Heterogeneous nuclear ribonucleoprotein R (Hnrnpr) in Cricetulus griseus

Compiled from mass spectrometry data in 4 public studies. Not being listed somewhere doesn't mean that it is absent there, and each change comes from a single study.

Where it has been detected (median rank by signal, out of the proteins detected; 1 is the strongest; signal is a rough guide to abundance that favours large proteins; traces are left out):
CHO-K1 cells | #250 of 4400 (3 studies, 170 to 520)
CHO-K1GS cells | #380 of 4700 (1 study)
V79 cells | #560 of 2200 (1 study)